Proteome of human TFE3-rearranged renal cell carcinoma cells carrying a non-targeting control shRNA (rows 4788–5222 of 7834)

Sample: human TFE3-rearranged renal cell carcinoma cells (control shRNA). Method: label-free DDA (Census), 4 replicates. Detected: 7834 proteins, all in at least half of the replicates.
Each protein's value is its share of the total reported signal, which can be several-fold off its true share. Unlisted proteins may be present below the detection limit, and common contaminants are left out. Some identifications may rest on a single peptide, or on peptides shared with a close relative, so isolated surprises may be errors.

MCUR1 (Mitochondrial calcium uniporter regulator 1): 23 ppm; TAF4 (Transcription initiation factor TFIID subunit 4): 23 ppm; P3H4 (Endoplasmic reticulum protein SC65): 23 ppm; VPS41 (Vacuolar protein sorting-associated protein 41 homolog): 23 ppm; FBXO28 (F-box only protein 28): 23 ppm; WDR41 (WD repeat-containing protein 41): 23 ppm; MARS2 (Methionine--tRNA ligase, mitochondrial): 23 ppm; PRDM2 (PR domain zinc finger protein 2): 23 ppm; JUND (Transcription factor JunD): 23 ppm; AIDA (Axin interactor, dorsalization-associated protein): 23 ppm; MMTAG2 (Multiple myeloma tumor-associated protein 2): 23 ppm; UBA3 (NEDD8-activating enzyme E1 catalytic subunit): 23 ppm; AGPAT2 (1-acyl-sn-glycerol-3-phosphate acyltransferase beta): 23 ppm; COASY (Bifunctional coenzyme A synthase): 22 ppm; PLEKHO2 (Pleckstrin homology domain-containing family O member 2): 22 ppm; HSD17B7 (3-keto-steroid reductase/17-beta-hydroxysteroid dehydrogenase 7): 22 ppm; MCUB (Calcium uniporter regulatory subunit MCUb, mitochondrial): 22 ppm; SAAL1 (Protein SAAL1): 22 ppm; DAGLB (Diacylglycerol lipase-beta): 22 ppm; MLLT6 (Protein AF-17): 22 ppm, detected in 3 of 4; VPS33B (Vacuolar protein sorting-associated protein 33B): 22 ppm; GOLPH3L (Golgi phosphoprotein 3-like): 22 ppm; PABPC1L2A (Polyadenylate-binding protein 1-like 2): 22 ppm; GCFC2 (Intron Large complex component GCFC2): 22 ppm; PTPN12 (Tyrosine-protein phosphatase non-receptor type 12): 22 ppm; DOT1L (Histone-lysine N-methyltransferase, H3 lysine-79 specific): 22 ppm; PPTC7 (Protein phosphatase PTC7 homolog): 22 ppm; KATNAL2 (Katanin p60 ATPase-containing subunit A-like 2): 22 ppm; NUDCD2 (NudC domain-containing protein 2): 22 ppm; SLC25A15 (Mitochondrial ornithine transporter 1): 22 ppm.
REST (RE1-silencing transcription factor): 22 ppm; DCTN6 (Dynactin subunit 6): 22 ppm, detected in 3 of 4; ANAPC4 (Anaphase-promoting complex subunit 4): 22 ppm; POMK (Protein O-mannose kinase): 22 ppm; DCUN1D1 (DCN1-like protein 1): 22 ppm; CFAP57 (Cilia- and flagella-associated protein 57): 22 ppm; PARL (Presenilin-associated rhomboid-like protein, mitochondrial): 22 ppm; CPEB4 (Cytoplasmic polyadenylation element-binding protein 4): 22 ppm; CCNB2 (G2/mitotic-specific cyclin-B2): 22 ppm; ACBD6 (Acyl-CoA-binding domain-containing protein 6): 22 ppm; FCF1 (rRNA-processing protein FCF1 homolog): 22 ppm; CAND2 (Cullin-associated NEDD8-dissociated protein 2): 22 ppm; TRNAU1AP (tRNA selenocysteine 1-associated protein 1): 22 ppm; RDH14 (Retinol dehydrogenase 14): 22 ppm; TOE1 (Target of EGR1 protein 1): 22 ppm; CNNM4 (Metal transporter CNNM4): 22 ppm; ARL1 (ADP-ribosylation factor-like protein 1): 22 ppm; ZHX2 (Zinc fingers and homeoboxes protein 2): 22 ppm; CTH (Cystathionine gamma-lyase): 22 ppm; GLCE (D-glucuronyl C5-epimerase): 22 ppm; PHKG2 (Phosphorylase b kinase gamma catalytic chain, liver/testis isoform): 22 ppm; INTS10 (Integrator complex subunit 10): 22 ppm; MZT2B (Mitotic-spindle organizing protein 2B): 22 ppm; CELF2 (CUGBP Elav-like family member 2): 22 ppm; MED4 (Mediator of RNA polymerase II transcription subunit 4): 22 ppm; EOGT (EGF domain-specific O-linked N-acetylglucosamine transferase): 22 ppm; SDCBP (Syntenin-1): 22 ppm; SEPTIN10 (Septin-10): 22 ppm, detected in 3 of 4; MBLAC2 (Acyl-coenzyme A thioesterase MBLAC2): 22 ppm; USP32 (Ubiquitin carboxyl-terminal hydrolase 32): 22 ppm.
PPIAL4C (Peptidyl-prolyl cis-trans isomerase A-like 4C): 22 ppm; GTF2IRD2 (General transcription factor II-I repeat domain-containing protein 2A): 22 ppm; UBAP1 (Ubiquitin-associated protein 1): 22 ppm; DUSP3 (Dual specificity protein phosphatase 3): 22 ppm; EED (Polycomb protein EED): 22 ppm; FAHD1 (Oxaloacetate tautomerase FAHD1, mitochondrial): 22 ppm, detected in 3 of 4; PAG1 (Phosphoprotein associated with glycosphingolipid-enriched microdomains 1): 22 ppm; HOMER3 (Homer protein homolog 3): 22 ppm; SMAD1 (Mothers against decapentaplegic homolog 1): 22 ppm; LRRC40 (Leucine-rich repeat-containing protein 40): 22 ppm; APRT (Adenine phosphoribosyltransferase): 22 ppm; EI24 (Etoposide-induced protein 2.4 homolog): 22 ppm; RABGAP1L (Rab GTPase-activating protein 1-like, isoform 10): 22 ppm; DTL (Denticleless protein homolog): 22 ppm, detected in 3 of 4; PHF20L1 (PHD finger protein 20-like protein 1): 22 ppm; MAEA (E3 ubiquitin-protein transferase MAEA): 22 ppm; TRIM4 (E3 ubiquitin-protein ligase TRIM4): 22 ppm; FGD4 (FYVE, RhoGEF and PH domain-containing protein 4): 22 ppm; ETV6 (Transcription factor ETV6): 22 ppm; MAP4K5 (Mitogen-activated protein kinase kinase kinase kinase 5): 22 ppm; MAPK8IP3 (C-Jun-amino-terminal kinase-interacting protein 3): 22 ppm; SLC38A9 (Neutral amino acid transporter 9): 22 ppm; WDR26 (WD repeat-containing protein 26): 22 ppm; ICE1 (Little elongation complex subunit 1): 22 ppm; NBEAL2 (Neurobeachin-like protein 2): 22 ppm; SPG7 (Mitochondrial inner membrane m-AAA protease component paraplegin): 22 ppm; ARL6IP5 (PRA1 family protein 3): 22 ppm; HDHD5 (Haloacid dehalogenase-like hydrolase domain-containing 5): 22 ppm; ARRB2 (Beta-arrestin-2): 21 ppm, detected in 3 of 4; GGA1 (ADP-ribosylation factor-binding protein GGA1): 21 ppm.
MYH16 (Putative uncharacterized protein MYH16): 21 ppm; CYB561A3 (Lysosomal membrane ascorbate-dependent ferrireductase CYB561A3): 21 ppm, detected in 3 of 4; SH3BGRL (Adapter SH3BGRL): 21 ppm; CCNK (Cyclin-K): 21 ppm; JRKL (Jerky protein homolog-like): 21 ppm; PEX13 (Peroxisomal membrane protein PEX13): 21 ppm, detected in 3 of 4; INTS14 (Integrator complex subunit 14): 21 ppm; GNG5 (Guanine nucleotide-binding protein G(I)/G(S)/G(O) subunit gamma-5): 21 ppm; NOL9 (Polynucleotide 5'-hydroxyl-kinase NOL9): 21 ppm; APBA3 (Amyloid-beta A4 precursor protein-binding family A member 3): 21 ppm, detected in 3 of 4; CWC27 (Spliceosome-associated protein CWC27 homolog): 21 ppm; CMC1 (COX assembly mitochondrial protein homolog): 21 ppm; COL2A1 (Collagen alpha-1(II) chain): 21 ppm; MRPL14 (Large ribosomal subunit protein uL14m): 21 ppm; PRKAG1 (5'-AMP-activated protein kinase subunit gamma-1): 21 ppm; NKAP (NF-kappa-B-activating protein): 21 ppm; PLCD1 (1-phosphatidylinositol 4,5-bisphosphate phosphodiesterase delta-1): 21 ppm; SRFBP1 (Serum response factor-binding protein 1): 21 ppm; CELSR2 (Cadherin EGF LAG seven-pass G-type receptor 2): 21 ppm; ABI1 (Abl interactor 1): 21 ppm; LMBRD2 (G-protein coupled receptor-associated protein LMBRD2): 21 ppm, detected in 3 of 4; CBLL1 (E3 ubiquitin-protein ligase Hakai): 21 ppm; AGPAT5 (1-acyl-sn-glycerol-3-phosphate acyltransferase epsilon): 21 ppm; ZNF740 (Zinc finger protein 740): 21 ppm, detected in 3 of 4; NAXD (ATP-dependent (S)-NAD(P)H-hydrate dehydratase): 21 ppm; TNNC2 (Troponin C, skeletal muscle): 21 ppm, detected in 3 of 4; RC3H2 (Roquin-2): 21 ppm; N4BP2 (NEDD4-binding protein 2): 21 ppm, detected in 3 of 4; OSGEPL1 (tRNA N6-adenosine threonylcarbamoyltransferase, mitochondrial): 21 ppm, detected in 3 of 4; MEN1 (Menin): 21 ppm.
SMIM7 (Small integral membrane protein 7): 21 ppm; C1GALT1C1 (C1GALT1-specific chaperone 1): 21 ppm; FBXL2 (F-box/LRR-repeat protein 2): 21 ppm; ASMTL (Probable bifunctional dTTP/UTP pyrophosphatase/methyltransferase protein): 21 ppm; NDE1 (Nuclear distribution protein nudE homolog 1): 21 ppm; LSM4 (U6 snRNA-associated Sm-like protein LSm4): 21 ppm; CDR2L (Cerebellar degeneration-related protein 2-like): 21 ppm; HSPA13 (Heat shock 70 kDa protein 13): 21 ppm; TMEM63A (Mechanosensitive cation channel TMEM63A): 21 ppm; ANKMY2 (Ankyrin repeat and MYND domain-containing protein 2): 21 ppm; TTC19 (Tetratricopeptide repeat protein 19, mitochondrial): 21 ppm; SDF4 (45 kDa calcium-binding protein): 21 ppm; LRP12 (Low-density lipoprotein receptor-related protein 12): 21 ppm; SPPL3 (Signal peptide peptidase-like 3): 21 ppm; MT-ATP6 (ATP synthase F(0) complex subunit a): 21 ppm; ASNS (Asparagine synthetase [glutamine-hydrolyzing]): 21 ppm; CPSF4 (Cleavage and polyadenylation specificity factor subunit 4): 21 ppm; YIPF4 (Protein YIPF4): 21 ppm, detected in 2 of 4; DNAJC19 (Mitochondrial import inner membrane translocase subunit TIM14): 21 ppm; CRACR2A (EF-hand calcium-binding domain-containing protein 4B): 21 ppm; TLL2 (Tolloid-like protein 2): 21 ppm; KIF9 (Kinesin-like protein KIF9): 21 ppm; RSBN1 (Lysine-specific demethylase 9): 21 ppm; MTA1 (Metastasis-associated protein MTA1): 21 ppm, detected in 3 of 4; PAPSS2 (Bifunctional 3'-phosphoadenosine 5'-phosphosulfate synthase 2): 21 ppm; ZNF362 (Zinc finger protein 362): 21 ppm; BNIP3 (BCL2/adenovirus E1B 19 kDa protein-interacting protein 3): 21 ppm; MSL2 (E3 ubiquitin-protein ligase MSL2): 21 ppm; IFRD1 (Interferon-related developmental regulator 1): 21 ppm; MGMT (Methylated-DNA--protein-cysteine methyltransferase): 21 ppm, detected in 3 of 4.
NR2C2 (Nuclear receptor subfamily 2 group C member 2): 21 ppm; MANBAL (Protein MANBAL): 21 ppm, detected in 3 of 4; BPGM (Bisphosphoglycerate mutase): 21 ppm, detected in 3 of 4; GGA2 (ADP-ribosylation factor-binding protein GGA2): 21 ppm; NUB1 (NEDD8 ultimate buster 1): 21 ppm; PHKA2 (Phosphorylase b kinase regulatory subunit alpha, liver isoform): 21 ppm; F8 (Coagulation factor VIII): 21 ppm; CFAP97 (Cilia- and flagella-associated protein 97): 21 ppm; DGKI (Diacylglycerol kinase iota): 21 ppm; RNF25 (E3 ubiquitin-protein ligase RNF25): 21 ppm; CDK7 (Cyclin-dependent kinase 7): 21 ppm; RPAP2 (Putative RNA polymerase II subunit B1 CTD phosphatase RPAP2): 21 ppm; AGMAT (Guanidino acid hydrolase, mitochondrial): 21 ppm; MRPL48 (Large ribosomal subunit protein mL48): 21 ppm; ISG20L2 (Interferon-stimulated 20 kDa exonuclease-like 2): 21 ppm; SMAD4 (Mothers against decapentaplegic homolog 4): 21 ppm; RBM7 (RNA-binding protein 7): 21 ppm; NECAP2 (Adaptin ear-binding coat-associated protein 2): 20 ppm; B3GNT9 (UDP-GlcNAc:betaGal beta-1,3-N-acetylglucosaminyltransferase 9): 20 ppm, detected in 3 of 4; SLC37A4 (Glucose-6-phosphate exchanger SLC37A4): 20 ppm; CASP3 (Caspase-3): 20 ppm; TRMT61B (tRNA (adenine(58)-N(1))-methyltransferase, mitochondrial): 20 ppm; POLL (DNA polymerase lambda): 20 ppm; BCOR (BCL-6 corepressor): 20 ppm; EXOSC7 (Exosome complex component RRP42): 20 ppm; SCAI (Protein SCAI): 20 ppm; ARMH3 (Armadillo-like helical domain-containing protein 3): 20 ppm; MSRA (Mitochondrial peptide methionine sulfoxide reductase): 20 ppm; SIRT6 (NAD-dependent protein deacylase sirtuin-6): 20 ppm, detected in 2 of 4; MSMO1 (Methylsterol monooxygenase 1): 20 ppm, detected in 3 of 4.
KDELR3 (ER lumen protein-retaining receptor 3): 20 ppm, detected in 3 of 4; HAUS7 (HAUS augmin-like complex subunit 7): 20 ppm; ATXN7 (Ataxin-7): 20 ppm; CENPB (Major centromere autoantigen B): 20 ppm; CLMN (Calmin): 20 ppm; PCDHA3 (Protocadherin alpha-3): 20 ppm; XIRP1 (Xin actin-binding repeat-containing protein 1): 20 ppm, detected in 3 of 4; SPIN1 (Spindlin-1): 20 ppm; TIMELESS (Protein timeless homolog): 20 ppm; JAGN1 (Protein jagunal homolog 1): 20 ppm; MAP1S (Microtubule-associated protein 1S): 20 ppm; NTMT1 (N-terminal Xaa-Pro-Lys N-methyltransferase 1): 20 ppm; VPS4B (Vacuolar protein sorting-associated protein 4B): 20 ppm; NCOA6 (Nuclear receptor coactivator 6): 20 ppm; TMEM115 (Transmembrane protein 115): 20 ppm, detected in 3 of 4; AKR1A1 (Aldo-keto reductase family 1 member A1): 20 ppm; ARID3A (AT-rich interactive domain-containing protein 3A): 20 ppm; FAHD2B (Oxaloacetate tautomerase FAHD2B, mitochondrial): 20 ppm; RGS10 (Regulator of G-protein signaling 10): 20 ppm; NRP1 (Neuropilin-1): 20 ppm, detected in 3 of 4; CHMP1B (Charged multivesicular body protein 1b): 20 ppm; GNPDA2 (Glucosamine-6-phosphate deaminase 2): 20 ppm; GINS2 (DNA replication complex GINS protein PSF2): 20 ppm; GTF2H1 (General transcription factor IIH subunit 1): 20 ppm; TIMM23B (Mitochondrial import inner membrane translocase subunit Tim23B): 20 ppm; AFTPH (Aftiphilin): 20 ppm; ARF6 (ADP-ribosylation factor 6): 20 ppm; NCDN (Neurochondrin): 20 ppm; CEP89 (Centrosomal protein of 89 kDa): 20 ppm; DPY19L4 (Probable C-mannosyltransferase DPY19L4): 20 ppm.
RFT1 (Man(5)GlcNAc(2)-PP-dolichol translocation protein RFT1): 20 ppm; HOXA5 (Homeobox protein Hox-A5): 20 ppm; EXOSC3 (Exosome complex component RRP40): 20 ppm; BUB1 (Mitotic checkpoint serine/threonine-protein kinase BUB1): 20 ppm; ABHD6 (Monoacylglycerol lipase ABHD6): 20 ppm; MRPL54 (Large ribosomal subunit protein mL54): 20 ppm; VAMP5 (Vesicle-associated membrane protein 5): 20 ppm; TTC13 (Tetratricopeptide repeat protein 13): 20 ppm; ACTR8 (Actin-related protein 8): 20 ppm, detected in 3 of 4; GEMIN2 (Gem-associated protein 2): 20 ppm; TOR3A (Torsin-3A): 20 ppm; WASH6P (WAS protein family homolog 6): 20 ppm; HPS3 (BLOC-2 complex member HPS3): 20 ppm; CLEC2A (C-type lectin domain family 2 member A): 20 ppm, detected in 3 of 4; PLEKHG3 (Pleckstrin homology domain-containing family G member 3): 20 ppm; PTPN21 (Tyrosine-protein phosphatase non-receptor type 21): 20 ppm; SENP1 (Sentrin-specific protease 1): 20 ppm; PANX1 (Pannexin-1): 20 ppm; PUDP (Pseudouridine-5'-phosphatase): 20 ppm; DNAJB14 (DnaJ homolog subfamily B member 14): 20 ppm; CCNYL1 (Cyclin-Y-like protein 1): 20 ppm; GLB1L2 (Beta-galactosidase-1-like protein 2): 20 ppm; NIP7 (60S ribosome subunit biogenesis protein NIP7 homolog): 20 ppm; ARHGAP5 (Rho GTPase-activating protein 5): 20 ppm; ZWINT (Outer kinetochore KNL1 complex subunit ZWINT): 20 ppm; CDK18 (Cyclin-dependent kinase 18): 20 ppm; SDC1 (Syndecan-1): 20 ppm; NPC1L1 (NPC1-like intracellular cholesterol transporter 1): 20 ppm; C5orf24 (UPF0461 protein C5orf24): 20 ppm; WDR76 (WD repeat-containing protein 76): 20 ppm.
PLAUR (Urokinase plasminogen activator surface receptor): 20 ppm; BDH1 (D-beta-hydroxybutyrate dehydrogenase, mitochondrial): 20 ppm; SIL1 (Nucleotide exchange factor SIL1): 20 ppm; RCBTB1 (RCC1 and BTB domain-containing protein 1): 20 ppm; ZNF275 (Zinc finger protein 275): 20 ppm; SEC24B (Protein transport protein Sec24B): 20 ppm; PPP2R3A (Serine/threonine-protein phosphatase 2A regulatory subunit B'' subunit alpha): 20 ppm, detected in 3 of 4; ERCC4 (DNA repair endonuclease XPF): 20 ppm; EXOC3 (Exocyst complex component 3): 20 ppm; DDX60L (Probable ATP-dependent RNA helicase DDX60-like): 20 ppm; TTLL12 (Tubulin--tyrosine ligase-like protein 12): 20 ppm; PNPLA2 (Patatin-like phospholipase domain-containing protein 2): 20 ppm; ASPSCR1 (Tether containing UBX domain for GLUT4): 20 ppm; CLK3 (Dual specificity protein kinase CLK3): 20 ppm; TADA3 (Transcriptional adapter 3): 20 ppm; NEO1 (Neogenin): 20 ppm; EFCAB14 (EF-hand calcium-binding domain-containing protein 14): 20 ppm; SYNPO (Synaptopodin): 20 ppm; PTPMT1 (Phosphatidylglycerophosphatase and protein-tyrosine phosphatase 1): 20 ppm; WDR62 (WD repeat-containing protein 62): 20 ppm; PARP12 (Protein mono-ADP-ribosyltransferase PARP12): 19 ppm; SMAD2 (Mothers against decapentaplegic homolog 2): 19 ppm; COMMD1 (COMM domain-containing protein 1): 19 ppm; ALG11 (GDP-Man:Man(3)GlcNAc(2)-PP-Dol alpha-1,2-mannosyltransferase): 19 ppm; RBM38 (RNA-binding protein 38): 19 ppm; NLE1 (Notchless protein homolog 1): 19 ppm; ABHD16A (Phosphatidylserine lipase ABHD16A): 19 ppm; GSTM2 (Glutathione S-transferase Mu 2): 19 ppm; NT5DC3 (5'-nucleotidase domain-containing protein 3): 19 ppm; LYPLAL1 (Lysophospholipase-like protein 1): 19 ppm.
THOC7 (THO complex subunit 7): 19 ppm; PHACTR4 (Phosphatase and actin regulator 4): 19 ppm; RPS24 (Small ribosomal subunit protein eS24): 19 ppm; CAMK4 (Calcium/calmodulin-dependent protein kinase type IV): 19 ppm; LRRC57 (Leucine-rich repeat-containing protein 57): 19 ppm; GEMIN4 (Gem-associated protein 4): 19 ppm; GOLGA6L22 (Golgin subfamily A member 6-like protein 22): 19 ppm; NEDD1 (Protein NEDD1): 19 ppm; ADPRS (ADP-ribosylhydrolase ARH3): 19 ppm; STK11IP (Serine/threonine-protein kinase 11-interacting protein): 19 ppm; SPOUT1 (28S rRNA (uridine-N(3))-methyltransferase): 19 ppm; LRRC7 (Leucine-rich repeat-containing protein 7): 19 ppm; FAH (Fumarylacetoacetase): 19 ppm; ZC3H7A (Zinc finger CCCH domain-containing protein 7A): 19 ppm; ATXN3 (Ataxin-3): 19 ppm; CD9 (CD9 antigen): 19 ppm; RP2 (Protein XRP2): 19 ppm; METTL15 (12S rRNA N(4)-cytidine methyltransferase METTL15): 19 ppm; SLC19A1 (Reduced folate transporter): 19 ppm; AIP (AH receptor-interacting protein): 19 ppm; GET4 (Golgi to ER traffic protein 4 homolog): 19 ppm; ZFPL1 (Zinc finger protein-like 1): 19 ppm; EPN2 (Epsin-2): 19 ppm; PNKD (Probable thioesterase PNKD): 19 ppm; YEATS4 (YEATS domain-containing protein 4): 19 ppm; EHD2 (EH domain-containing protein 2): 19 ppm; NHLRC2 (NHL repeat-containing protein 2): 19 ppm; ANAPC10 (Anaphase-promoting complex subunit 10): 19 ppm, detected in 3 of 4; HACD2 (Very-long-chain (3R)-3-hydroxyacyl-CoA dehydratase 2): 19 ppm, detected in 3 of 4; MTARC2 (Mitochondrial amidoxime reducing component 2): 19 ppm.
DICER1 (Endoribonuclease Dicer): 19 ppm; GTF2F2 (General transcription factor IIF subunit 2): 19 ppm; DSTYK (Dual serine/threonine and tyrosine protein kinase): 19 ppm; FRK (Tyrosine-protein kinase FRK): 19 ppm; EIF4EBP1 (Eukaryotic translation initiation factor 4E-binding protein 1): 19 ppm; MED8 (Mediator of RNA polymerase II transcription subunit 8): 19 ppm; CERS1 (Ceramide synthase 1): 19 ppm; MYO1G (Unconventional myosin-Ig): 19 ppm; MBIP (MAP3K12-binding inhibitory protein 1): 19 ppm, detected in 3 of 4; CWF19L1 (CWF19-like protein 1): 19 ppm; PPP1R2 (Protein phosphatase inhibitor 2): 19 ppm; USP3 (Ubiquitin carboxyl-terminal hydrolase 3): 19 ppm; EXOSC4 (Exosome complex component RRP41): 19 ppm; CLU (Clusterin): 19 ppm; TRAK2 (Trafficking kinesin-binding protein 2): 19 ppm; WIPI1 (WD repeat domain phosphoinositide-interacting protein 1): 19 ppm; MAX (Protein max): 19 ppm; VPS50 (Syndetin): 19 ppm; PHPT1 (14 kDa phosphohistidine phosphatase): 19 ppm; SYVN1 (E3 ubiquitin-protein ligase synoviolin): 19 ppm; RIPK4 (Receptor-interacting serine/threonine-protein kinase 4): 19 ppm; TRUB2 (Pseudouridylate synthase TRUB2, mitochondrial): 19 ppm; VPS13D (Intermembrane lipid transfer protein VPS13D): 19 ppm; NOSIP (Nitric oxide synthase-interacting protein): 19 ppm; ZNF592 (Zinc finger protein 592): 19 ppm; SRA1 (Steroid receptor RNA activator 1): 19 ppm; OLFML2A (Olfactomedin-like protein 2A): 19 ppm; PRKCG (Protein kinase C gamma type): 19 ppm; MAP2K7 (Dual specificity mitogen-activated protein kinase kinase 7): 19 ppm; DGAT1 (Diacylglycerol O-acyltransferase 1): 19 ppm.
VMA12 (Vacuolar ATPase assembly protein VMA12): 19 ppm; STAT2 (Signal transducer and activator of transcription 2): 19 ppm; TBC1D24 (TBC1 domain family member 24): 19 ppm; SNAP25 (Synaptosomal-associated protein 25): 19 ppm; HMMR (Hyaluronan mediated motility receptor): 19 ppm; NCOA2 (Nuclear receptor coactivator 2): 19 ppm; EPSTI1 (Epithelial-stromal interaction protein 1): 19 ppm; COL16A1 (Collagen alpha-1(XVI) chain): 19 ppm; MADD (MAP kinase-activating death domain protein): 19 ppm; MYG1 (MYG1 exonuclease): 19 ppm; SLC12A9 (Solute carrier family 12 member 9): 19 ppm; DCTPP1 (dCTP pyrophosphatase 1): 19 ppm; CLSTN3 (Calsyntenin-3): 19 ppm; MX1 (Interferon-induced GTP-binding protein Mx1): 19 ppm; CD22 (B-cell receptor CD22): 19 ppm; DDX11L8 (Putative ATP-dependent DNA helicase DDX11-like protein 8): 19 ppm; TMEM41B (Transmembrane protein 41B): 19 ppm; OSBPL11 (Oxysterol-binding protein-related protein 11): 19 ppm; NT5C2 (Cytosolic purine 5'-nucleotidase): 19 ppm; BTRC (F-box/WD repeat-containing protein 1A): 19 ppm; PNP (Purine nucleoside phosphorylase): 19 ppm; MFSD5 (Molybdate-anion transporter): 19 ppm; DRAP1 (Dr1-associated corepressor): 19 ppm; STARD3NL (STARD3 N-terminal-like protein): 19 ppm, detected in 3 of 4; MEA1 (Male-enhanced antigen 1): 19 ppm; TMUB2 (Transmembrane and ubiquitin-like domain-containing protein 2): 19 ppm; TEFM (Transcription elongation factor, mitochondrial): 19 ppm; ALDH1A3 (Retinaldehyde dehydrogenase 3): 19 ppm; CAMK2A (Calcium/calmodulin-dependent protein kinase type II subunit alpha): 18 ppm; ANXA13 (Annexin A13): 18 ppm.
GTPBP1 (GTP-binding protein 1): 18 ppm; TXNIP (Thioredoxin-interacting protein): 18 ppm; TMCC1 (Transmembrane and coiled-coil domains protein 1): 18 ppm; C5orf22 (UPF0489 protein C5orf22): 18 ppm; AP1S1 (AP-1 complex subunit sigma-1A): 18 ppm; SLC20A2 (Sodium-dependent phosphate transporter 2): 18 ppm; NDUFC2 (NADH dehydrogenase [ubiquinone] 1 subunit C2): 18 ppm, detected in 3 of 4; DCP1A (mRNA-decapping enzyme 1A): 18 ppm; HSPBP1 (Hsp70-binding protein 1): 18 ppm; INTS8 (Integrator complex subunit 8): 18 ppm; TRIP4 (Activating signal cointegrator 1): 18 ppm; CFI (Complement factor I): 18 ppm, detected in 3 of 4; PRPS2 (Ribose-phosphate pyrophosphokinase 2): 18 ppm; ERCC2 (General transcription and DNA repair factor IIH helicase subunit XPD): 18 ppm; ITPRIP (Inositol 1,4,5-trisphosphate receptor-interacting protein): 18 ppm; CHST3 (Carbohydrate sulfotransferase 3): 18 ppm; METTL14 (N(6)-adenosine-methyltransferase non-catalytic subunit METTL14): 18 ppm; SETD1A (Histone-lysine N-methyltransferase SETD1A): 18 ppm; CD320 (CD320 antigen): 18 ppm; WWC1 (Protein KIBRA): 18 ppm; POLD2 (DNA polymerase delta subunit 2): 18 ppm; MRGBP (MRG/MORF4L-binding protein): 18 ppm; C2CD2 (C2 domain-containing protein 2): 18 ppm; DCPS (m7GpppX diphosphatase): 18 ppm, detected in 3 of 4; MTMR9 (Myotubularin-related protein 9): 18 ppm; TSNAX (Translin-associated protein X): 18 ppm; EML2 (Echinoderm microtubule-associated protein-like 2): 18 ppm; ARHGAP17 (Rho GTPase-activating protein 17): 18 ppm; MIGA1 (Mitoguardin 1): 18 ppm; ATAT1 (Alpha-tubulin N-acetyltransferase 1): 18 ppm.
PTPA (Serine/threonine-protein phosphatase 2A activator): 18 ppm; MOB2 (MOB kinase activator 2): 18 ppm, detected in 3 of 4; RFFL (E3 ubiquitin-protein ligase rififylin): 18 ppm; TBC1D10A (TBC1 domain family member 10A): 18 ppm; CAMK1 (Calcium/calmodulin-dependent protein kinase type 1): 18 ppm; SVIP (Small VCP/p97-interacting protein): 18 ppm; B4GAT1 (Beta-1,4-glucuronyltransferase 1): 18 ppm; MAPKAPK2 (MAP kinase-activated protein kinase 2): 18 ppm; PRPF40B (Pre-mRNA-processing factor 40 homolog B): 18 ppm; SCAMP5 (Secretory carrier-associated membrane protein 5): 18 ppm; SMN1 (Survival motor neuron protein): 18 ppm; BCS1L (Mitochondrial chaperone BCS1): 18 ppm; WDR19 (WD repeat-containing protein 19): 18 ppm, detected in 3 of 4; CRYAB (Alpha-crystallin B chain): 18 ppm; IRF2BPL (Probable E3 ubiquitin-protein ligase IRF2BPL): 18 ppm; ARHGAP45 (Rho GTPase-activating protein 45): 18 ppm; IRS4 (Insulin receptor substrate 4): 18 ppm; SH3RF1 (E3 ubiquitin-protein ligase SH3RF1): 18 ppm; SUMF1 (Formylglycine-generating enzyme): 18 ppm, detected in 3 of 4; HSPB8 (Heat shock protein beta-8): 18 ppm, detected in 3 of 4; PHYH (Phytanoyl-CoA dioxygenase, peroxisomal): 18 ppm; ERAL1 (GTPase Era, mitochondrial): 18 ppm; THEM4 (Acyl-coenzyme A thioesterase THEM4): 18 ppm; ASL (Argininosuccinate lyase): 18 ppm; GALNT12 (Polypeptide N-acetylgalactosaminyltransferase 12): 18 ppm; NFAT5 (Nuclear factor of activated T-cells 5): 18 ppm; OXSM (3-oxoacyl-[acyl-carrier-protein] synthase, mitochondrial): 18 ppm; PAPOLB (Poly(A) polymerase beta): 18 ppm; ZNF407 (Zinc finger protein 407): 18 ppm; GLUL (Glutamine synthetase): 18 ppm.
MRPL32 (Large ribosomal subunit protein bL32m): 18 ppm; MLLT3 (Protein AF-9): 18 ppm; CASD1 (N-acetylneuraminate (7)9-O-acetyltransferase): 18 ppm; ATG2A (Autophagy-related protein 2 homolog A): 18 ppm, detected in 2 of 4; EMSY (BRCA2-interacting transcriptional repressor EMSY): 18 ppm; NDRG1 (Protein NDRG1): 18 ppm; CDR2 (Cerebellar degeneration-related protein 2): 18 ppm; MGAT4B (Alpha-1,3-mannosyl-glycoprotein 4-beta-N-acetylglucosaminyltransferase B): 18 ppm; VPS51 (Vacuolar protein sorting-associated protein 51 homolog): 18 ppm; C1orf174 (UPF0688 protein C1orf174): 18 ppm; OXR1 (Oxidation resistance protein 1): 18 ppm; ZFYVE19 (Abscission/NoCut checkpoint regulator): 18 ppm; OGFOD1 (Prolyl 3-hydroxylase OGFOD1): 18 ppm; ADGRG6 (Adhesion G-protein coupled receptor G6): 18 ppm; BABAM2 (BRISC and BRCA1-A complex member 2): 18 ppm.